Pseudomonas putida PP_0386, Sensory box protein [Q88QU8]

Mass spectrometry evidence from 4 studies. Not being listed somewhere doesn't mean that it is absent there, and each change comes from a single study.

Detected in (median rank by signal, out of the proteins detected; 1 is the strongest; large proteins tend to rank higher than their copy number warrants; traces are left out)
cultured cells  no. 1300 of 2900 (2 studies, 1200 to 1400)

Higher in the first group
Pseudomonas putida KT2440 wild-type strain cultures | acetate vs glucose as carbon source | quantified only in WT acetate (n=3)
Pseudomonas putida KT2440 engineered strain 2595 | 48 h vs 8 h in deepwell plates | 2.1× (n=3)